**PGLS 6-phosphogluconolactonase in Felis catus**

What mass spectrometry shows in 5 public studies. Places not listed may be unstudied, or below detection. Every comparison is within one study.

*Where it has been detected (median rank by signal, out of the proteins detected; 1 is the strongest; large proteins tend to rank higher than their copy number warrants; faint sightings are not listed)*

renal medulla	#610 of 2400 (1 study)
brain	#590 of 1300 (1 study)
renal cortex	#950 of 2600 (1 study)
oocytes	#1200 of 3200 (1 study)
connective tissue	#980 of 1800 (1 study)
blood serum	#1100 of 1600 (1 study)